== Lysyl-Glycine ==

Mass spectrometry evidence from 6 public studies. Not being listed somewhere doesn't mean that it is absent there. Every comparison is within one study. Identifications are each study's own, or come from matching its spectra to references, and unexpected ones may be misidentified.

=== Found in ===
* cultured cells (Eggerthella lenta)  1 study
* cultured cells (Fusobacterium nucleatum)  1 study
* blood plasma (Homo sapiens)  1 study
* blood plasma (Mus musculus)  1 study
* blood serum (Mus musculus)  1 study
* CD8+ T cells (Mus musculus)  1 study
* cultured cells (Veillonella parvula)  1 study
* feces (microbial community with Homo sapiens)  1 study

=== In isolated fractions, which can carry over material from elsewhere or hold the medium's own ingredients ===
* cultured cells, culture medium (Veillonella parvula)  1 study

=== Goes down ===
* ceftolozane/tazobactam 9 g/day vs untreated, at 143 h — culture supernatant of Pseudomonas aeruginosa CW41 in a hollow-fiber infection model — 1.6-fold (n=3)
* 48 h vs 6 h of growth in CHG medium — anaerobic liquid cultures of Fusobacterium nucleatum (cells and medium) — 3.4-fold (n=3)
* 48 h vs 6 h of growth in Gifu medium — anaerobic liquid cultures of Fusobacterium nucleatum (cells and medium) — 3.3-fold (n=3)
* 48 h vs 6 h of growth in Mega medium — anaerobic liquid cultures of Fusobacterium nucleatum (cells and medium) — 1.8-fold (n=3)